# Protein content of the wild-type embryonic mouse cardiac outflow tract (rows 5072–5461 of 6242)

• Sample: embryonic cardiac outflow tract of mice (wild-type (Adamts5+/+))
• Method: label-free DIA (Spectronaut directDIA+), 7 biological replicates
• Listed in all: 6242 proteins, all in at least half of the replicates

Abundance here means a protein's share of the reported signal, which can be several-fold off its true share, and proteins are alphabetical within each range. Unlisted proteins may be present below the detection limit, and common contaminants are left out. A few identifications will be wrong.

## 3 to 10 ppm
gene,name
A2m,Alpha-2-macroglobulin-P
Aagab,Alpha- and gamma-adaptin-binding protein p34
Aasdhppt,L-aminoadipate-semialdehyde dehydrogenase-phosphopantetheinyl transferase
Abcc9,ATP-binding cassette sub-family C member 9
Abcd1,ATP-binding cassette sub-family D member 1
Abhd14b,Putative protein-lysine deacylase ABHD14B
Abl2,Tyrosine-protein kinase ABL2
Acan,Aggrecan core protein
Acsl4,Long-chain-fatty-acid--CoA ligase 4
Actr6,Actin-related protein 6
Adam19,Disintegrin and metalloproteinase domain-containing protein 19
Adcy5,Adenylate cyclase type 5
Adgrl2,Adhesion G protein-coupled receptor L2
Agfg2,Arf-GAP domain and FG repeat-containing protein 2
Agpat2,1-acyl-sn-glycerol-3-phosphate acyltransferase beta
Agpat5,1-acyl-sn-glycerol-3-phosphate acyltransferase epsilon
Ahcyl2,Putative adenosylhomocysteinase 3
Aida,"Axin interactor, dorsalization-associated protein"
Alg10b,"Dol-P-Glc:Glc(2)Man(9)GlcNAc(2)-PP-Dol alpha-1,2-glucosyltransferase"
Alg3,"Dol-P-Man:Man(5)GlcNAc(2)-PP-Dol alpha-1,3-mannosyltransferase"
Alg9,"Alpha-1,2-mannosyltransferase ALG9"
Alpk2,Alpha-protein kinase 2
Amph,Amphiphysin
Ankrd44,Serine/threonine-protein phosphatase 6 regulatory ankyrin repeat subunit B
Anks1a,Ankyrin repeat and SAM domain-containing protein 1A
Aplf,Aprataxin and PNK-like factor
Apoc1,Apolipoprotein C-I
Arfrp1,ADP-ribosylation factor-related protein 1
Arhgap12,Rho GTPase-activating protein 12
Arhgef10,Rho guanine nucleotide exchange factor 10
Arhgef17,Rho guanine nucleotide exchange factor 17
Arid4a,AT-rich interactive domain-containing protein 4A
Arl2bp,ADP-ribosylation factor-like protein 2-binding protein
Arl6ip4,ADP-ribosylation factor-like protein 6-interacting protein 4
Ascc1,Activating signal cointegrator 1 complex subunit 1
Atf7,Cyclic AMP-dependent transcription factor ATF-7
Atp9b,Probable phospholipid-transporting ATPase IIB
Atxn3,Ataxin-3
Bag4,BAG family molecular chaperone regulator 4
Baiap2l1,BAR/IMD domain-containing adapter protein 2-like 1
Banp,Protein BANP
Bcl9l,B-cell CLL/lymphoma 9-like protein
Bfar,Bifunctional apoptosis regulator
Bicc1,Protein bicaudal C homolog 1
Bloc1s3,Biogenesis of lysosome-related organelles complex 1 subunit 3
Bloc1s4,Biogenesis of lysosome-related organelles complex 1 subunit 4
Brms1l,Breast cancer metastasis-suppressor 1-like protein
Cacna1c,Voltage-dependent L-type calcium channel subunit alpha-1C
Camlg,Guided entry of tail-anchored proteins factor CAMLG
Casp9,Caspase-9
Cbr2,Carbonyl reductase [NADPH] 2
Cbx4,E3 SUMO-protein ligase CBX4
Cbx6,Chromobox protein homolog 6
Cc2d1b,Coiled-coil and C2 domain-containing protein 1B
Ccdc134,Coiled-coil domain-containing protein 134
Ccdc137,Coiled-coil domain-containing protein 137
Ccdc8,Coiled-coil domain-containing protein 8 homolog
Ccdc80,Coiled-coil domain-containing protein 80
Cdc42bpa,Serine/threonine-protein kinase MRCK alpha
Cdc42ep3,Cdc42 effector protein 3
Cdca8,Borealin
Celsr3,Cadherin EGF LAG seven-pass G-type receptor 3
Cenpc,Centromere protein C
Cers6,Ceramide synthase 6
Cfap36,Cilia- and flagella-associated protein 36
Chd6,Chromodomain-helicase-DNA-binding protein 6
Chm,Rab proteins geranylgeranyltransferase component A 1
Clca3a1,Calcium-activated chloride channel regulator 3A-1
Clk3,Dual specificity protein kinase CLK3
Cln5,Bis(monoacylglycero)phosphate synthase CLN5
Clp1,Polyribonucleotide 5'-hydroxyl-kinase Clp1
Cmbl,Carboxymethylenebutenolidase homolog
Cnnm3,Metal transporter CNNM3
Cnot4,CCR4-NOT transcription complex subunit 4
Cnot8,CCR4-NOT transcription complex subunit 8
Cnp,"2',3'-cyclic-nucleotide 3'-phosphodiesterase"
Cobll1,Cordon-bleu protein-like 1
Coq7,"NADPH-dependent 3-demethoxyubiquinone 3-hydroxylase, mitochondrial"
Coro2b,Coronin-2B
Cox11,"Cytochrome c oxidase assembly protein COX11, mitochondrial"
Cox6a2,"Cytochrome c oxidase subunit 6A2, mitochondrial"
Cpe,Carboxypeptidase E
Crabp2,Cellular retinoic acid-binding protein 2
Crtc3,CREB-regulated transcription coactivator 3
Cuedc1,CUE domain-containing protein 1
Cxxc1,CXXC-type zinc finger protein 1
Dcaf11,DDB1- and CUL4-associated factor 11
Dcaf13,DDB1- and CUL4-associated factor 13
Ddx3y,ATP-dependent RNA helicase DDX3Y
Ddx51,ATP-dependent RNA helicase DDX51
Ddx55,ATP-dependent RNA helicase DDX55
Dennd2a,DENN domain-containing protein 2A
Dhdh,"Trans-1,2-dihydrobenzene-1,2-diol dehydrogenase"
Dhx57,Putative ATP-dependent RNA helicase DHX57
Dlg3,Disks large homolog 3
Dph7,Diphthine methyltransferase
Dpp7,Dipeptidyl peptidase 2
Dtnb,Dystrobrevin beta
Dzip3,E3 ubiquitin-protein ligase DZIP3
Eef1akmt2,EEF1A lysine methyltransferase 2
Ehd3,EH domain-containing protein 3
Eif2ak2,"Interferon-induced, double-stranded RNA-activated protein kinase"
Elf2,ETS-related transcription factor Elf-2
Elmo1,Engulfment and cell motility protein 1
Emg1,Ribosomal RNA small subunit methyltransferase NEP1
Enpp1,Ectonucleotide pyrophosphatase/phosphodiesterase family member 1
Epb41l1,Band 4.1-like protein 1
Epdr1,Mammalian ependymin-related protein 1
Ephb3,Ephrin type-B receptor 3
Eppk1,Epiplakin
Erf,ETS domain-containing transcription factor ERF
Eri1,3'-5' exoribonuclease 1
Esf1,ESF1 homolog
Etv6,Transcription factor ETV6
Eya3,Protein phosphatase EYA3
Fam107b,Protein FAM107B
Fam117b,Protein FAM117B
Fam118b,Protein FAM118B
Fam177a1,Protein FAM177A1
Fam3a,Protein FAM3A
Fbxo10,F-box only protein 10
Fbxo28,F-box only protein 28
Fer,Tyrosine-protein kinase Fer
Fez2,Fasciculation and elongation protein zeta-2
Fgfr1op2,FGFR1 oncogene partner 2 homolog
Fiz1,Flt3-interacting zinc finger protein 1
Fkbp14,Peptidyl-prolyl cis-trans isomerase FKBP14
Fkbp15,FK506-binding protein 15
Flad1,FAD synthase
Fnbp1,Formin-binding protein 1
Foxp1,Forkhead box protein P1
Frmd8,FERM domain-containing protein 8
Fsd1l,FSD1-like protein
Fuom,Fucose mutarotase
Galnt7,N-acetylgalactosaminyltransferase 7
Gas6,Growth arrest-specific protein 6
Gatad1,GATA zinc finger domain-containing protein 1
Gbp6,Guanylate-binding protein 6
Gc,Vitamin D-binding protein
Gca,Grancalcin
Ggh,Gamma-glutamyl hydrolase
Gja5,Gap junction alpha-5 protein
Golt1b,Vesicle transport protein GOT1B
Gosr2,Golgi SNAP receptor complex member 2
Gpat4,Glycerol-3-phosphate acyltransferase 4
Grb14,Growth factor receptor-bound protein 14
Gstk1,Glutathione S-transferase kappa 1
Gtf2h2,General transcription factor IIH subunit 2
Gtpbp10,GTP-binding protein 10
Hacd1,Very-long-chain (3R)-3-hydroxyacyl-CoA dehydratase 1
Haus3,HAUS augmin-like complex subunit 3
Haus4,HAUS augmin-like complex subunit 4
Heph,Hephaestin
Hmg20a,High mobility group protein 20A
Hspa12a,Heat shock 70 kDa protein 12A
Ift22,Intraflagellar transport protein 22 homolog
Ift27,Intraflagellar transport protein 27 homolog
Igfbp5,Insulin-like growth factor-binding protein 5
Impact,Protein IMPACT
Ints15,Integrator complex subunit 15
Ireb2,Iron-responsive element-binding protein 2
Itgb1bp2,Integrin beta-1-binding protein 2
Itm2a,Integral membrane protein 2A
Itpr3,"Inositol 1,4,5-trisphosphate-gated calcium channel ITPR3"
Itprid2,Protein ITPRID2
Kansl2,KAT8 regulatory NSL complex subunit 2
Kdm5a,Lysine-specific demethylase 5A
Kdm5b,Lysine-specific demethylase 5B
Kdm6a,Lysine-specific demethylase 6A
Kiaa0319l,Dyslexia-associated protein KIAA0319-like protein
Kmt2d,Histone-lysine N-methyltransferase 2D
Kyat1,Kynurenine--oxoglutarate transaminase 1
Leng8,Leukocyte receptor cluster member 8 homolog
Lipt2,"Octanoyl-[acyl-carrier-protein]:protein N-octanoyltransferase LIPT2, mitochondrial"
Lmod3,Leiomodin-3
Lpgat1,Acyl-CoA:lysophosphatidylglycerol acyltransferase 1
Lrch1,Leucine-rich repeat and calponin homology domain-containing protein 1
Lrrc1,Leucine-rich repeat-containing protein 1
Lss,Lanosterol synthase
Lyrm7,Complex III assembly factor LYRM7
Mapk7,Mitogen-activated protein kinase 7
Mapk8,Mitogen-activated protein kinase 8
Mbtd1,MBT domain-containing protein 1
Mcee,"Methylmalonyl-CoA epimerase, mitochondrial"
Mcm3ap,Germinal-center associated nuclear protein
Med13,Mediator of RNA polymerase II transcription subunit 13
Med17,Mediator of RNA polymerase II transcription subunit 17
Med21,Mediator of RNA polymerase II transcription subunit 21
Med22,Mediator of RNA polymerase II transcription subunit 22
Med31,Mediator of RNA polymerase II transcription subunit 31
Megf6,Multiple epidermal growth factor-like domains protein 6
Mettl14,N(6)-adenosine-methyltransferase non-catalytic subunit METTL14
Mgme1,Mitochondrial genome maintenance exonuclease 1
Mier1,Mesoderm induction early response protein 1
Mindy3,Ubiquitin carboxyl-terminal hydrolase MINDY-3
Mitf,Microphthalmia-associated transcription factor
Mmp15,Matrix metalloproteinase-15
Mmp23,Matrix metalloproteinase-23
Morc3,MORC family CW-type zinc finger protein 3
Mrgbp,MRG/MORF4L-binding protein
Mrps16,Small ribosomal subunit protein bS16m
Msantd2,Myb/SANT-like DNA-binding domain-containing protein 2
Msl1,Male-specific lethal 1 homolog
Msrb2,"Methionine-R-sulfoxide reductase B2, mitochondrial"
Mtfp1,Mitochondrial fission process protein 1
Mthfd2,"Bifunctional methylenetetrahydrofolate dehydrogenase/cyclohydrolase, mitochondrial"
Mtmr12,Myotubularin-related protein 12
Mtmr6,"Phosphatidylinositol-3,5-bisphosphate 3-phosphatase MTMR6"
Mtpap,"Poly(A) RNA polymerase, mitochondrial"
Mtss2,Protein MTSS 2
Naalad2,N-acetylated-alpha-linked acidic dipeptidase 2
Ndel1,Nuclear distribution protein nudE-like 1
Nfatc1,"Nuclear factor of activated T-cells, cytoplasmic 1"
Nfkb2,Nuclear factor NF-kappa-B p100 subunit
Nhsl2,NHS-like protein 2
Nlrx1,NLR family member X1
Nme7,Nucleoside diphosphate kinase homolog 7
Nob1,RNA-binding protein NOB1
Nol3,Nucleolar protein 3
Nol7,U3 small nucleolar RNA-associated protein NOL7
Npr2,Atrial natriuretic peptide receptor 2
Nr2f2,COUP transcription factor 2
Nr3c1,Glucocorticoid receptor
Nsd1,"Histone-lysine N-methyltransferase, H3 lysine-36 specific"
Nsmaf,Protein FAN
Nudt7,Peroxisomal coenzyme A diphosphatase NUDT7
Oard1,ADP-ribose glycohydrolase OARD1
Obi1,ORC ubiquitin ligase 1
Olfml3,Olfactomedin-like protein 3
Optn,Optineurin
Osbpl3,Oxysterol-binding protein-related protein 3
Otud7b,OTU domain-containing protein 7B
Ovca2,Esterase OVCA2
Patz1,POZ (BTB) and AT hook-containing zinc finger 1
Pclaf,PCNA-associated factor
Pde5a,"cGMP-specific 3',5'-cyclic phosphodiesterase"
Pdlim4,PDZ and LIM domain protein 4
Peak1,Inactive tyrosine-protein kinase PEAK1
Pex13,Peroxisomal membrane protein PEX13
Pgpep1,Pyroglutamyl-peptidase 1
Phka2,"Phosphorylase b kinase regulatory subunit alpha, liver isoform"
Pi4kb,Phosphatidylinositol 4-kinase beta
Pik3c2a,Phosphatidylinositol 4-phosphate 3-kinase C2 domain-containing subunit alpha
Pik3ca,"Phosphatidylinositol 4,5-bisphosphate 3-kinase catalytic subunit alpha isoform"
Pik3r2,Phosphatidylinositol 3-kinase regulatory subunit beta
Plek,Pleckstrin
Plin2,Perilipin-2
Plxdc2,Plexin domain-containing protein 2
Pmf1,Polyamine-modulated factor 1
Pnpla6,Patatin-like phospholipase domain-containing protein 6
Polr3d,DNA-directed RNA polymerase III subunit RPC4
Polr3e,DNA-directed RNA polymerase III subunit RPC5
Pop7,Ribonuclease P protein subunit p20
Pou2f1,"POU domain, class 2, transcription factor 1"
Ppan,Suppressor of SWI4 1 homolog
Ppm1l,Protein phosphatase 1L
Ppp2r5b,Serine/threonine-protein phosphatase 2A 56 kDa regulatory subunit beta isoform
Prim1,DNA primase small subunit
Prkce,Protein kinase C epsilon type
Prkd2,Serine/threonine-protein kinase D2
Prkd3,Serine/threonine-protein kinase D3
Prmt3,Protein arginine N-methyltransferase 3
Prorsd1,Prolyl-tRNA synthetase associated domain-containing protein 1
Prpf18,Pre-mRNA-splicing factor 18
Prr12,Proline-rich protein 12
Prr14,Proline-rich protein 14
Psen1,Presenilin-1
Pten,"Phosphatidylinositol 3,4,5-trisphosphate 3-phosphatase and dual-specificity protein phosphatase PTEN"
Q3UE31,Uncharacterized protein KIAA0930 homolog
Q922M7,Ashwin
Rab2b,Ras-related protein Rab-2B
Rab30,Ras-related protein Rab-30
Rab32,Ras-related protein Rab-32
Rac2,Ras-related C3 botulinum toxin substrate 2
Rai1,Retinoic acid-induced protein 1
Rbmx2,"RNA-binding motif protein, X-linked 2"
Rgs10,Regulator of G-protein signaling 10
Rgs3,Regulator of G-protein signaling 3
Rhbdd2,Rhomboid domain-containing protein 2
Rida,2-iminobutanoate/2-iminopropanoate deaminase
Riok2,Serine/threonine-protein kinase RIO2
Rmdn2,Regulator of microtubule dynamics protein 2
Rmnd1,Required for meiotic nuclear division protein 1 homolog
Rmnd5a,E3 ubiquitin-protein ligase RMND5A
Rnf126,E3 ubiquitin-protein ligase RNF126
Rnf34,E3 ubiquitin-protein ligase RNF34
Robo1,Roundabout homolog 1
Robo2,Roundabout homolog 2
Rpp25l,Ribonuclease P protein subunit p25-like protein
Rps19bp1,Active regulator of SIRT1
Rps6ka4,Ribosomal protein S6 kinase alpha-4
Rps6kc1,Ribosomal protein S6 kinase delta-1
Rraga,Ras-related GTP-binding protein A
Rsrc1,Serine/Arginine-related protein 53
Rsrc2,Arginine/serine-rich coiled-coil protein 2
Rxra,Retinoic acid receptor RXR-alpha
Saraf,Store-operated calcium entry-associated regulatory factor
Scfd2,Sec1 family domain-containing protein 2
Sema4b,Semaphorin-4B
Senp1,Sentrin-specific protease 1
Septin3,Neuronal-specific septin-3
Setdb1,Histone-lysine N-methyltransferase SETDB1
Slc35a1,CMP-sialic acid transporter
Slc43a3,Equilibrative nucleobase transporter 1
Slc7a6os,Probable RNA polymerase II nuclear localization protein SLC7A6OS
Slc9a1,Sodium/hydrogen exchanger 1
Slx9,Ribosome biogenesis protein SLX9 homolog
Smad1,Mothers against decapentaplegic homolog 1
Smg6,Telomerase-binding protein EST1A
Smg7,Nonsense-mediated mRNA decay factor SMG7
Smim12,Small integral membrane protein 12
Smpdl3a,Cyclic GMP-AMP phosphodiesterase SMPDL3A
Sox9,Transcription factor SOX-9
Sp3,Transcription factor Sp3
Spen,Msx2-interacting protein
Spg21,Maspardin
Spry4,Protein sprouty homolog 4
Spta1,"Spectrin alpha chain, erythrocytic 1"
Spty2d1,Protein SPT2 homolog
Srd5a3,Polyprenal reductase
Stard10,START domain-containing protein 10
Stau2,Double-stranded RNA-binding protein Staufen homolog 2
Sts,Steryl-sulfatase
Suds3,Sin3 histone deacetylase corepressor complex component SDS3
Sv2a,Synaptic vesicle glycoprotein 2A
Taf5l,TAF5-like RNA polymerase II p300/CBP-associated factor-associated factor 65 kDa subunit 5L
Taf7,Transcription initiation factor TFIID subunit 7
Tamm41,"Phosphatidate cytidylyltransferase, mitochondrial"
Taok3,Serine/threonine-protein kinase TAO3
Tatdn1,Deoxyribonuclease TATDN1
Tbc1d8b,TBC1 domain family member 8B
Tdp1,Tyrosyl-DNA phosphodiesterase 1
Tecrl,"Trans-2,3-enoyl-CoA reductase-like"
Tent2,Poly(A) RNA polymerase GLD2
Terf2,Telomeric repeat-binding factor 2
Tfb1m,"Dimethyladenosine transferase 1, mitochondrial"
Tgfbr1,TGF-beta receptor type-1
Thap11,THAP domain-containing protein 11
Thg1l,Probable tRNA(His) guanylyltransferase
Thy1,Thy-1 membrane glycoprotein
Tinagl1,Tubulointerstitial nephritis antigen-like
Tlk1,Serine/threonine-protein kinase tousled-like 1
Tmcc1,Transmembrane and coiled-coil domains protein 1
Tmem115,Transmembrane protein 115
Tmem147,BOS complex subunit TMEM147
Tmem164,Transmembrane protein 164
Tnfaip8,Tumor necrosis factor alpha-induced protein 8
Tns2,Tensin-2
Tom1l1,TOM1-like protein 1
Tpst1,Protein-tyrosine sulfotransferase 1
Tpx2,Targeting protein for Xklp2
Tspan18,Tetraspanin-18
Tspan7,Tetraspanin-7
Tspyl5,Testis-specific Y-encoded-like protein 5
Tst,Thiosulfate sulfurtransferase
Ttc19,"Tetratricopeptide repeat protein 19, mitochondrial"
Ttc27,Tetratricopeptide repeat protein 27
Ttc7b,Tetratricopeptide repeat protein 7B
Ttf2,Transcription termination factor 2
Tti1,TELO2-interacting protein 1 homolog
Ubac1,Ubiquitin-associated domain-containing protein 1
Uck1,Uridine-cytidine kinase 1
Uckl1,Uridine-cytidine kinase-like 1
Upk1b,Uroplakin-1b
Usp16,Ubiquitin carboxyl-terminal hydrolase 16
Usp34,Ubiquitin carboxyl-terminal hydrolase 34
Usp48,Ubiquitin carboxyl-terminal hydrolase 48
Utp11,Probable U3 small nucleolar RNA-associated protein 11
Vps37a,Vacuolar protein sorting-associated protein 37A
Vps39,Vam6/Vps39-like protein
Vps41,Vacuolar protein sorting-associated protein 41 homolog
Wdhd1,WD repeat and HMG-box DNA-binding protein 1
Wdr73,Integrator complex assembly factor WDR73
Wdr83,WD repeat domain-containing protein 83
Wdtc1,WD and tetratricopeptide repeats protein 1
Wipf1,WAS/WASL-interacting protein family member 1
Wwc2,Protein WWC2
Wwox,WW domain-containing oxidoreductase
Xiap,E3 ubiquitin-protein ligase XIAP
Xpo6,Exportin-6
Xrcc4,DNA repair protein XRCC4
Zan,Zonadhesin
Zfp292,Zinc finger protein 292
Zfyve27,Protrudin
Znf106,Zinc finger protein 106
Znf330,Zinc finger protein 330
Znf48,Zinc finger protein 48
Znf568,Zinc finger protein 568
Znf687,Zinc finger protein 687
Zscan26,Zinc finger and SCAN domain-containing protein 26